Bos taurus SYNGR1 (Synaptogyrin) [A0ABI0NXQ6]

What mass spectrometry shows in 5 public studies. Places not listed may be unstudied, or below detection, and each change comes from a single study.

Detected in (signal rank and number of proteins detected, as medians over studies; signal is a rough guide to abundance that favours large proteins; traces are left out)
* submandibular gland | #1400 of 3100 (1 study)
* blastocyst | #1300 of 2300 (1 study)
* kidney | #2700 of 5200 (1 study)
* arcuate nucleus | #2900 of 4300 (1 study)

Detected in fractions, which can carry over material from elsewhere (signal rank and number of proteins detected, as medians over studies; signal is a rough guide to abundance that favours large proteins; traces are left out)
* rod outer segments, membranes | #390 of 2900 (1 study)